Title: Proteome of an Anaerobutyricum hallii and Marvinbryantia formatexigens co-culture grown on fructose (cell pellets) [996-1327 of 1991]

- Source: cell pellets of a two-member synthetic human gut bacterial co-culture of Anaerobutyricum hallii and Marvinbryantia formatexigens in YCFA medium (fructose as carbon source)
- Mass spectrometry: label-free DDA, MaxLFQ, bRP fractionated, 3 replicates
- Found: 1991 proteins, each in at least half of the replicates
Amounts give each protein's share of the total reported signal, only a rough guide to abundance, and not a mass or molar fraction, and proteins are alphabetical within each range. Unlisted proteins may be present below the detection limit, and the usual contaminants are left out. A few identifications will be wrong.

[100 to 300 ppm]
- CS1D02G101600.1
- CS3A02G107800.1
- CS4A02G189200.1
- CS7B02G148000.1
- EET58112.1, hypothetical protein BRYFOR_09930 from Marvinbryantia formatexigens
- EET58212.1, ribosome-binding factor A from Marvinbryantia formatexigens
- EET58220.1, ribosomal protein S21 from Marvinbryantia formatexigens
- EET58255.1, histidine triad domain protein from Marvinbryantia formatexigens
- EET58267.1, histidinol-phosphate transaminase from Marvinbryantia formatexigens
- EET58277.1, family 4 glycosyl hydrolase from Marvinbryantia formatexigens
- EET58295.1, aspartate--tRNA ligase from Marvinbryantia formatexigens
- EET58458.1, ATP phosphoribosyltransferase from Marvinbryantia formatexigens
- EET58459.1, ATP phosphoribosyltransferase, regulatory subunit from Marvinbryantia formatexigens
- EET58507.1, arginine repressor from Marvinbryantia formatexigens
- EET58508.1, DNA repair protein RecN from Marvinbryantia formatexigens
- EET58549.1, aspartate carbamoyltransferase, regulatory subunit from Marvinbryantia formatexigens
- EET58550.1, aspartate carbamoyltransferase from Marvinbryantia formatexigens
- EET58642.1, ParB-like protein from Marvinbryantia formatexigens
- EET58660.1, 4-alpha-glucanotransferase from Marvinbryantia formatexigens
- EET58681.1, endopeptidase La from Marvinbryantia formatexigens
- EET58806.1, 1-deoxy-D-xylulose 5-phosphate reductoisomerase from Marvinbryantia formatexigens
- EET58817.1, cell envelope-like function transcriptional attenuator common domain protein from Marvinbryantia formatexigens
- EET58822.1, capsular exopolysaccharide family from Marvinbryantia formatexigens
- EET58894.1, tRNA modification GTPase TrmE from Marvinbryantia formatexigens
- EET58906.1, DNA gyrase, B subunit from Marvinbryantia formatexigens
- EET58938.1, hypothetical protein BRYFOR_09044 from Marvinbryantia formatexigens
- EET59390.1, 2-isopropylmalate synthase from Marvinbryantia formatexigens
- EET59409.1, ABC transporter, ATP-binding protein from Marvinbryantia formatexigens
- EET59494.1, putative glycoprotease GCP from Marvinbryantia formatexigens
- EET59498.1, universal bacterial protein YeaZ from Marvinbryantia formatexigens
- EET59598.1, low molecular weight phosphotyrosine protein phosphatase from Marvinbryantia formatexigens
- EET59616.1, purine nucleoside phosphorylase I, inosine and guanosine-specific from Marvinbryantia formatexigens
- EET59705.1, hypothetical protein BRYFOR_08321 from Marvinbryantia formatexigens
- EET59772.1, RNA methyltransferase, TrmH family, group 3 from Marvinbryantia formatexigens
- EET59926.1, ThiF family protein from Marvinbryantia formatexigens
- EET59945.1, carbon starvation protein CstA from Marvinbryantia formatexigens
- EET60048.1, kinase domain protein from Marvinbryantia formatexigens
- EET60133.1, valine--tRNA ligase from Marvinbryantia formatexigens
- EET60213.1, acetyltransferase, GNAT family from Marvinbryantia formatexigens
- EET60416.1, hypothetical protein BRYFOR_07612 from Marvinbryantia formatexigens
- EET60528.1, ACT domain protein from Marvinbryantia formatexigens
- EET60546.1, neopullulanase 1 from Marvinbryantia formatexigens
- EET60630.1, phosphodiesterase family protein from Marvinbryantia formatexigens
- EET60650.1, dTDP-4-amino-4,6-dideoxy-D-glucose transaminase from Marvinbryantia formatexigens
- EET60657.1, dTDP-4-dehydrorhamnose 3,5-epimerase from Marvinbryantia formatexigens
- EET60665.1, hypothetical protein BRYFOR_07490 from Marvinbryantia formatexigens
- EET60712.1, BMC domain protein from Marvinbryantia formatexigens
- EET60719.1, alcohol dehydrogenase, iron-dependent from Marvinbryantia formatexigens
- EET60969.1, hypothetical protein BRYFOR_07036 from Marvinbryantia formatexigens
- EET60979.1, DNA ligase (NAD+) from Marvinbryantia formatexigens
- EET60996.1, hypothetical protein BRYFOR_07063 from Marvinbryantia formatexigens
- EET61285.1, peptidase M16 inactive domain protein, partial from Marvinbryantia formatexigens
- EET61379.1, hypothetical protein BRYFOR_06554 from Marvinbryantia formatexigens
- EET61383.1, NAD dependent epimerase/dehydratase family protein from Marvinbryantia formatexigens
- EET61528.1, HDIG domain protein from Marvinbryantia formatexigens
- EET61535.1, Obg family GTPase CgtA, partial from Marvinbryantia formatexigens
- EET61537.1, nicotinate-nucleotide adenylyltransferase from Marvinbryantia formatexigens
- EET61566.1, 3-dehydroquinate synthase from Marvinbryantia formatexigens
- EET61579.1, penicillin-binding protein, transpeptidase domain protein from Marvinbryantia formatexigens
- EET61626.1, Respiratory-chain NADH dehydrogenase 24 Kd subunit from Marvinbryantia formatexigens
- EET61676.1, carbon-monoxide dehydrogenase, catalytic subunit from Marvinbryantia formatexigens
- EET61752.1, O-acetylhomoserine aminocarboxypropyltransferase/cysteine synthase from Marvinbryantia formatexigens
- EET61774.1, TIGR00255 family protein from Marvinbryantia formatexigens
- EET61867.1, hypothetical protein BRYFOR_06059 from Marvinbryantia formatexigens
- EET61881.1, TrkA N-terminal domain protein from Marvinbryantia formatexigens
- EET61930.1, Beta galactosidase small chain from Marvinbryantia formatexigens
- EET62160.1, DHHA2 domain protein from Marvinbryantia formatexigens
- EET62204.1, ABC transporter, permease protein from Marvinbryantia formatexigens
- EET62347.1, hydroxymethylbilane synthase from Marvinbryantia formatexigens
- EET62510.1, putative trigger factor from Marvinbryantia formatexigens
- EET62525.1, pectinesterase inhibitor domain protein from Marvinbryantia formatexigens
- EET62715.1, putative cob(I)yrinic acid a,c-diamide adenosyltransferase from Marvinbryantia formatexigens
- EET62767.1, transcriptional regulator, effector binding domain protein from Marvinbryantia formatexigens
- EET62772.1, DHHA1 domain protein from Marvinbryantia formatexigens
- EET62892.1, signal peptidase I from Marvinbryantia formatexigens
- EET62928.1, Alpha-L-arabinofuranosidase domain protein from Marvinbryantia formatexigens
- EET62960.1, hypothetical protein BRYFOR_05311 from Marvinbryantia formatexigens
- WP_006859046.1, elongation factor Tu
- WP_021906354.1, glutamate synthase large subunit
- WP_021906745.1, tryptophan--tRNA ligase
- WP_021906984.1, 5'-methylthioadenosine/adenosylhomocysteine nucleosidase
- WP_021906997.1, tyrosine--tRNA ligase from Anaerobutyricum hallii
- WP_021907173.1, cytidylate kinase-like family protein
- WP_021907206.1, ribonuclease Y
- WP_021907209.1, NADPH-dependent 7-cyano-7-deazaguanine reductase QueF from Anaerobutyricum hallii
- WP_021907474.1, ribosome assembly RNA-binding protein YhbY from Anaerobutyricum hallii
- WP_021907492.1, PadR family transcriptional regulator
- WP_021907988.1, cell division protein FtsZ
- WP_021908005.1, redox-regulated ATPase YchF
- WP_021908301.1, glucose-1-phosphate thymidylyltransferase RfbA from Anaerobutyricum hallii
- WP_096238843.1, DNA topoisomerase (ATP-hydrolyzing) subunit B from Anaerobutyricum hallii
- WP_096238978.1, precorrin-3B C(17)-methyltransferase
- WP_096239063.1, HPr family phosphocarrier protein from Anaerobutyricum hallii
- WP_096239077.1, pantoate--beta-alanine ligase from Anaerobutyricum hallii
- WP_096239118.1, ABC transporter substrate-binding protein from Anaerobutyricum hallii
- WP_096239263.1, hydrogenase expression/formation protein HypE from Anaerobutyricum hallii
- WP_096239280.1, guanylate kinase from Anaerobutyricum hallii
- WP_096239336.1, ABC transporter ATP-binding protein
- WP_096239349.1, L,D-transpeptidase family protein from Anaerobutyricum hallii
- WP_096239400.1, 3-isopropylmalate dehydratase large subunit from Anaerobutyricum hallii
- WP_096239404.1, patatin family protein from Anaerobutyricum hallii
- WP_096239413.1, DUF4366 domain-containing protein from Anaerobutyricum hallii
- WP_096239448.1, acetyl-CoA carboxylase biotin carboxyl carrier protein from Anaerobutyricum hallii
- WP_096239485.1, BMP family ABC transporter substrate-binding protein from Anaerobutyricum hallii
- WP_096239532.1, class I mannose-6-phosphate isomerase
- WP_096239591.1, fibronectin/fibrinogen-binding protein from Anaerobutyricum hallii
- WP_096239721.1, alanine:cation symporter family protein from Anaerobutyricum hallii
- WP_096239729.1, 2-hydroxyacyl-CoA dehydratase from Anaerobutyricum hallii
- WP_096239737.1, DAK2 domain-containing protein from Anaerobutyricum hallii
- WP_096239995.1, HAD family hydrolase from Anaerobutyricum hallii
- WP_096240330.1, 2-isopropylmalate synthase from Anaerobutyricum hallii
- WP_096240863.1, biosynthetic-type acetolactate synthase large subunit from Anaerobutyricum hallii
- WP_096240867.1, ATP-dependent Clp protease ATP-binding subunit ClpX from Anaerobutyricum hallii
- WP_096240874.1, RNA-binding transcriptional accessory protein from Anaerobutyricum hallii
- WP_096241018.1, molecular chaperone HtpG from Anaerobutyricum hallii
- WP_096241100.1, thioredoxin-disulfide reductase
- WP_096241124.1, preprotein translocase subunit SecY
- WP_096241167.1, TrpB-like pyridoxal phosphate-dependent enzyme from Anaerobutyricum hallii
- WP_096241206.1, sulfurtransferase-like selenium metabolism protein YedF
- WP_096241263.1, Lrp/AsnC family transcriptional regulator from Anaerobutyricum hallii
- WP_096241271.1, serine acetyltransferase from Anaerobutyricum hallii
- WP_096241374.1, CBS domain-containing protein
- WP_096241378.1, UDP-N-acetylmuramate--L-alanine ligase from Anaerobutyricum hallii
- WP_096241390.1, hypothetical protein from Anaerobutyricum hallii
- WP_096241428.1, GntR family transcriptional regulator from Anaerobutyricum hallii
- WP_096241431.1, CCA tRNA nucleotidyltransferase
- WP_096241435.1, 6-phosphofructokinase
- WP_096241550.1, 2-isopropylmalate synthase
- WP_096241597.1, ROK family glucokinase
- WP_157908600.1, PHP domain-containing protein from Anaerobutyricum hallii

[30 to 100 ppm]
- CS2A02G344600.1
- CS4D02G206100.1
- EET58160.1, cytidylate kinase from Marvinbryantia formatexigens
- EET58210.1, tRNA pseudouridine synthase B from Marvinbryantia formatexigens
- EET58386.1, hypothetical protein BRYFOR_09675 from Marvinbryantia formatexigens
- EET58389.1, ABC transporter, substrate-binding protein, family 3 from Marvinbryantia formatexigens
- EET58408.1, hypothetical protein BRYFOR_09637 from Marvinbryantia formatexigens
- EET58418.1, recombination protein RecR from Marvinbryantia formatexigens
- EET58437.1, radical SAM domain protein from Marvinbryantia formatexigens
- EET58446.1, hypothetical protein BRYFOR_09603 from Marvinbryantia formatexigens
- EET58473.1, hypothetical protein BRYFOR_09557 from Marvinbryantia formatexigens
- EET58558.1, prephenate dehydratase from Marvinbryantia formatexigens
- EET58559.1, hypothetical protein BRYFOR_09483 from Marvinbryantia formatexigens
- EET58561.1, polyphosphate kinase 1 from Marvinbryantia formatexigens
- EET58571.1, ABC transporter, ATP-binding protein from Marvinbryantia formatexigens
- EET58626.1, hypothetical protein BRYFOR_09462 from Marvinbryantia formatexigens
- EET58627.1, translation initiation factor IF-2, partial from Marvinbryantia formatexigens
- EET58636.1, 4Fe-4S binding domain protein from Marvinbryantia formatexigens
- EET58662.1, ABC transporter, ATP-binding protein from Marvinbryantia formatexigens
- EET58667.1, hypothetical protein BRYFOR_09395 from Marvinbryantia formatexigens
- EET58680.1, ATP-dependent Clp protease, ATP-binding subunit ClpX from Marvinbryantia formatexigens
- EET58690.1, 4-deoxy-L-threo-5-hexosulose-uronate ketol-isomerase from Marvinbryantia formatexigens
- EET58760.1, EDD domain protein, DegV family from Marvinbryantia formatexigens
- EET58766.1, Cof-like hydrolase from Marvinbryantia formatexigens
- EET58767.1, PHP domain protein from Marvinbryantia formatexigens
- EET58890.1, CobQ/CobB/MinD/ParA nucleotide binding domain protein from Marvinbryantia formatexigens
- EET58929.1, hypothetical protein BRYFOR_09035 from Marvinbryantia formatexigens
- EET59145.1, hypothetical protein BRYFOR_08859 from Marvinbryantia formatexigens
- EET59160.1, UDP-N-acetylmuramoyl-tripeptide--D-alanyl-D-alanine ligase from Marvinbryantia formatexigens
- EET59176.1, copper-exporting ATPase from Marvinbryantia formatexigens
- EET59185.1, FCD domain protein from Marvinbryantia formatexigens
- EET59203.1, ATP-dependent chaperone protein ClpB from Marvinbryantia formatexigens
- EET59526.1, hypothetical protein BRYFOR_08380 from Marvinbryantia formatexigens
- EET59528.1, putative FeS assembly ATPase SufC from Marvinbryantia formatexigens
- EET59554.1, EDD domain protein, DegV family from Marvinbryantia formatexigens
- EET59560.1, acetyltransferase, GNAT family from Marvinbryantia formatexigens
- EET59601.1, cytidine and deoxycytidylate deaminase zinc-binding region from Marvinbryantia formatexigens
- EET59642.1, beta-galactosidase trimerization domain protein from Marvinbryantia formatexigens
- EET59681.1, glycosyl hydrolase family 38 N-terminal domain protein from Marvinbryantia formatexigens
- EET59714.1, YbaK/EbsC protein from Marvinbryantia formatexigens
- EET59749.1, phosphoglycerate mutase family protein from Marvinbryantia formatexigens
- EET59759.1, hypothetical protein BRYFOR_08375 from Marvinbryantia formatexigens
- EET59779.1, 2-C-methyl-D-erythritol 2,4-cyclodiphosphate synthase from Marvinbryantia formatexigens
- EET59786.1, ABC transporter, ATP-binding protein from Marvinbryantia formatexigens
- EET59817.1, tryptophan synthase, beta subunit from Marvinbryantia formatexigens
- EET59850.1, glutamine synthetase, type I from Marvinbryantia formatexigens
- EET59955.1, methyltransferase domain protein from Marvinbryantia formatexigens
- EET59959.1, hypothetical protein BRYFOR_08083 from Marvinbryantia formatexigens
- EET59992.1, AMP-binding enzyme from Marvinbryantia formatexigens
- EET60005.1, hypothetical protein BRYFOR_08129 from Marvinbryantia formatexigens
- EET60040.1, UDP-N-acetylmuramoyl-L-alanyl-D-glutamate--2,6-diaminopimelate ligase from Marvinbryantia formatexigens
- EET60089.1, basic membrane protein from Marvinbryantia formatexigens
- EET60183.1, hypothetical protein BRYFOR_07743 from Marvinbryantia formatexigens
- EET60215.1, acetylglutamate kinase from Marvinbryantia formatexigens
- EET60224.1, DNA primase from Marvinbryantia formatexigens
- EET60228.1, pantothenate kinase, type III from Marvinbryantia formatexigens
- EET60277.1, ABC transporter, solute-binding protein from Marvinbryantia formatexigens
- EET60374.1, putative repressor LexA from Marvinbryantia formatexigens
- EET60424.1, hypothetical protein BRYFOR_07620 from Marvinbryantia formatexigens
- EET60437.1, hypothetical protein BRYFOR_07633 from Marvinbryantia formatexigens
- EET60479.1, DegT/DnrJ/EryC1/StrS aminotransferase family protein from Marvinbryantia formatexigens
- EET60494.1, NAD dependent epimerase/dehydratase family protein from Marvinbryantia formatexigens
- EET60495.1, nucleotide sugar dehydrogenase from Marvinbryantia formatexigens
- EET60535.1, hypothetical protein BRYFOR_07352 from Marvinbryantia formatexigens
- EET60547.1, hypothetical protein BRYFOR_07364 from Marvinbryantia formatexigens
- EET60580.1, alcohol dehydrogenase, zinc-containing from Marvinbryantia formatexigens
- EET60590.1, phosphocarrier protein HPr family protein from Marvinbryantia formatexigens
- EET60591.1, hypothetical protein BRYFOR_07409 from Marvinbryantia formatexigens
- EET60600.1, putative excinuclease ABC, A subunit from Marvinbryantia formatexigens
- EET60612.1, transcription elongation factor GreA from Marvinbryantia formatexigens
- EET60654.1, glycosyltransferase, group 2 family protein from Marvinbryantia formatexigens
- EET60747.1, putative RepA leader peptide Tap from Marvinbryantia formatexigens
- EET60955.1, cysteine synthase A from Marvinbryantia formatexigens
- EET60958.1, hypothetical protein BRYFOR_07024 from Marvinbryantia formatexigens
- EET60976.1, homocysteine S-methyltransferase from Marvinbryantia formatexigens
- EET60980.1, conserved hypothetical protein TIGR03982 from Marvinbryantia formatexigens
- EET61017.1, 1,4-alpha-glucan branching enzyme from Marvinbryantia formatexigens
- EET61027.1, magnesium transporter from Marvinbryantia formatexigens
- EET61031.1, cell wall-binding repeat protein from Marvinbryantia formatexigens
- EET61039.1, hypothetical protein BRYFOR_07107 from Marvinbryantia formatexigens
- EET61043.1, penicillin-binding protein, transpeptidase domain protein from Marvinbryantia formatexigens
- EET61098.1, hypothetical protein BRYFOR_06742 from Marvinbryantia formatexigens
- EET61114.1, S1 RNA binding domain protein from Marvinbryantia formatexigens
- EET61116.1, hypothetical protein BRYFOR_06761 from Marvinbryantia formatexigens
- EET61120.1, putative RNA methyltransferase, TrmH family, group 3 from Marvinbryantia formatexigens
- EET61127.1, hypothetical protein BRYFOR_06772 from Marvinbryantia formatexigens
- EET61190.1, hypothetical protein BRYFOR_06835 from Marvinbryantia formatexigens
- EET61217.1, glycosyltransferase 36 associated family protein from Marvinbryantia formatexigens
- EET61224.1, glycosyl hydrolase, family 31 from Marvinbryantia formatexigens
- EET61270.1, glycosyl hydrolase family 3 N-terminal domain protein from Marvinbryantia formatexigens
- EET61395.1, ferritin-like protein from Marvinbryantia formatexigens
- EET61397.1, thioredoxin from Marvinbryantia formatexigens
- EET61441.1, SCP-like protein from Marvinbryantia formatexigens
- EET61452.1, hypothetical protein BRYFOR_06627 from Marvinbryantia formatexigens
- EET61522.1, magnesium transporter from Marvinbryantia formatexigens
- EET61526.1, ABC transporter, ATP-binding protein from Marvinbryantia formatexigens
- EET61530.1, MutS2 family protein from Marvinbryantia formatexigens
- EET61539.1, iojap-like protein from Marvinbryantia formatexigens
- EET61544.1, repressor LexA from Marvinbryantia formatexigens
- EET61614.1, hypothetical protein BRYFOR_06297 from Marvinbryantia formatexigens
- EET61620.1, CoA binding domain protein from Marvinbryantia formatexigens
- EET61711.1, putative ACR, COG1399 from Marvinbryantia formatexigens
- EET61715.1, aldehyde dehydrogenase (NAD) family protein from Marvinbryantia formatexigens
- EET61772.1, guanylate kinase from Marvinbryantia formatexigens
- EET61773.1, hypothetical protein BRYFOR_06457 from Marvinbryantia formatexigens
- EET61825.1, amidophosphoribosyltransferase from Marvinbryantia formatexigens
- EET61837.1, hypothetical protein BRYFOR_06029 from Marvinbryantia formatexigens
- EET61876.1, dinitrogenase iron-molybdenum cofactor from Marvinbryantia formatexigens
- EET61926.1, ribosomal protein L35 from Marvinbryantia formatexigens
- EET62010.1, aminotransferase, class I/II from Marvinbryantia formatexigens
- EET62012.1, hypothetical protein BRYFOR_06206 from Marvinbryantia formatexigens
- EET62026.1, DNA polymerase III, delta' subunit from Marvinbryantia formatexigens
- EET62060.1, hypothetical protein BRYFOR_05723 from Marvinbryantia formatexigens
- EET62115.1, exodeoxyribonuclease III from Marvinbryantia formatexigens
- EET62141.1, LPXTG-motif cell wall anchor domain protein from Marvinbryantia formatexigens
- EET62153.1, 1,4-alpha-glucan branching enzyme from Marvinbryantia formatexigens
- EET62216.1, putative cob(I)yrinic acid a,c-diamide adenosyltransferase from Marvinbryantia formatexigens
- EET62235.1, ATP-dependent metallopeptidase HflB from Marvinbryantia formatexigens
- EET62330.1, hypothetical protein BRYFOR_05363 from Marvinbryantia formatexigens
- EET62335.1, hypothetical protein BRYFOR_05368 from Marvinbryantia formatexigens
- EET62343.1, putative precorrin-8X methylmutase from Marvinbryantia formatexigens
- EET62344.1, hypothetical protein BRYFOR_05377 from Marvinbryantia formatexigens
- EET62356.1, transcriptional regulator, Cro/CI family from Marvinbryantia formatexigens
- EET62361.1, hypothetical protein BRYFOR_05394 from Marvinbryantia formatexigens
- EET62474.1, hypothetical protein BRYFOR_05509 from Marvinbryantia formatexigens
- EET62512.1, six-Cys-in-45 modification radical SAM protein from Marvinbryantia formatexigens
- EET62522.1, imidazole glycerol phosphate synthase, glutamine amidotransferase subunit from Marvinbryantia formatexigens
- EET62547.1, peptide chain release factor 3 from Marvinbryantia formatexigens
- EET62556.1, flavodoxin from Marvinbryantia formatexigens
- EET62631.1, transcriptional regulator, LacI family from Marvinbryantia formatexigens
- EET62639.1, hypothetical protein BRYFOR_05674 from Marvinbryantia formatexigens
- EET62691.1, EDD domain protein, DegV family from Marvinbryantia formatexigens
- EET62732.1, oxidoreductase, aldo/keto reductase family protein from Marvinbryantia formatexigens
- EET62768.1, nitroreductase family protein from Marvinbryantia formatexigens
- EET62770.1, replicative DNA helicase from Marvinbryantia formatexigens
- EET62781.1, glycosyl hydrolase, family 31 from Marvinbryantia formatexigens
- EET62836.1, phosphotransferase enzyme family from Marvinbryantia formatexigens
- EET62894.1, propanediol utilization protein PduL from Marvinbryantia formatexigens
- EET62910.1, hypothetical protein BRYFOR_05261 from Marvinbryantia formatexigens
- EET62951.1, HDIG domain protein from Marvinbryantia formatexigens
- WP_005347230.1, choloylglycine hydrolase family protein
- WP_005347646.1, acetolactate synthase small subunit
- WP_005349461.1, septation protein SpoVG from Anaerobutyricum hallii
- WP_005350001.1, thiamine-binding protein from Anaerobutyricum hallii
- WP_005930548.1, elongation factor Tu from Faecalibacterium prausnitzii
- WP_005932742.1, acetyl-CoA C-acetyltransferase from Faecalibacterium prausnitzii
- WP_005932750.1, electron transfer flavoprotein subunit beta/FixA family protein from Faecalibacterium prausnitzii
- WP_006858106.1, type I glyceraldehyde-3-phosphate dehydrogenase
- WP_015529876.1, hypothetical protein
- WP_021906144.1, protein jag from Anaerobutyricum hallii
- WP_021906210.1, porphobilinogen synthase
- WP_021906412.1, RNA polymerase sigma factor RpoD
- WP_021906674.1, 3-isopropylmalate dehydratase small subunit 2 from Anaerobutyricum hallii
- WP_021906699.1, SEL1-like repeat protein from Anaerobutyricum hallii
- WP_021906758.1, NADH peroxidase
- WP_021906775.1, citrate/2-methylcitrate synthase from Anaerobutyricum hallii
- WP_021906887.1, 16S rRNA (adenine(1518)-N(6)/adenine(1519)-N(6))-dimethyltransferase RsmA from Anaerobutyricum hallii
- WP_021906974.1, sulfate adenylyltransferase subunit CysD from Anaerobutyricum hallii
- WP_021906994.1, XTP/dITP diphosphatase from Anaerobutyricum hallii
- WP_021907102.1, orotidine-5'-phosphate decarboxylase
- WP_021907248.1, lactaldehyde reductase
- WP_021907393.1, UDP-N-acetylglucosamine 1-carboxyvinyltransferase from Anaerobutyricum hallii
- WP_021907853.1, YihA family ribosome biogenesis GTP-binding protein from Anaerobutyricum hallii
- WP_021907898.1, acetolactate synthase small subunit
- WP_021908113.1, peptide chain release factor 2
- WP_044923841.1, BMC domain-containing protein
- WP_055299508.1, CdaR family transcriptional regulator from Anaerobutyricum hallii
- WP_096238844.1, DNA gyrase subunit A from Anaerobutyricum hallii
- WP_096238984.1, precorrin-2 C(20)-methyltransferase from Anaerobutyricum hallii
- WP_096239042.1, dTDP-glucose 4,6-dehydratase
- WP_096239076.1, 3-methyl-2-oxobutanoate hydroxymethyltransferase from Anaerobutyricum hallii
- WP_096239078.1, bifunctional phosphopantothenoylcysteine decarboxylase/phosphopantothenate--cysteine ligase CoaBC from Anaerobutyricum hallii
- WP_096239219.1, shikimate dehydrogenase
- WP_096239265.1, cytidylate kinase-like family protein from Anaerobutyricum hallii
- WP_096239281.1, DNA-directed RNA polymerase subunit omega from Anaerobutyricum hallii
- WP_096239296.1, UDP-N-acetylmuramoyl-L-alanine--D-glutamate ligase
- WP_096239318.1, hypothetical protein
- WP_096239335.1, hypothetical protein from Anaerobutyricum hallii
- WP_096239339.1, UDP-N-acetylmuramoyl-tripeptide--D-alanyl-D-alanine ligase
- WP_096239352.1, bifunctional adenosylcobinamide kinase/adenosylcobinamide-phosphate guanylyltransferase
- WP_096239423.1, signal recognition particle protein from Anaerobutyricum hallii
- WP_096239455.1, 4Fe-4S binding protein from Anaerobutyricum hallii
- WP_096239503.1, molybdopterin-dependent oxidoreductase from Anaerobutyricum hallii
- WP_096239538.1, Cys-tRNA(Pro) deacylase from Anaerobutyricum hallii
- WP_096239546.1, aldose 1-epimerase family protein from Anaerobutyricum hallii
- WP_096239578.1, phenylacetate--CoA ligase from Anaerobutyricum hallii
- WP_096239673.1, maltodextrin glucosidase from Anaerobutyricum hallii
- WP_096239898.1, GTP-sensing pleiotropic transcriptional regulator CodY
- WP_096240239.1, 30S ribosomal protein S12 methylthiotransferase RimO from Anaerobutyricum hallii
- WP_096240390.1, chorismate synthase from Anaerobutyricum hallii
- WP_096240428.1, acetylglutamate kinase
- WP_096240430.1, bifunctional ornithine acetyltransferase/N-acetylglutamate synthase
- WP_096240558.1, polysaccharide deacetylase family protein from Anaerobutyricum hallii
- WP_096240753.1, hypothetical protein from Anaerobutyricum hallii
- WP_096241107.1, dUTP diphosphatase from Anaerobutyricum hallii
- WP_096241145.1, SAM-dependent methyltransferase from Anaerobutyricum hallii
- WP_096241159.1, uracil phosphoribosyltransferase from Anaerobutyricum hallii
- WP_096241256.1, peptide chain release factor 3
- WP_096241289.1, DEAD/DEAH box helicase from Anaerobutyricum hallii
- WP_096241449.1, ATP-binding protein
- WP_096241502.1, ParB/RepB/Spo0J family partition protein
- WP_096241503.1, ParA family protein from Anaerobutyricum hallii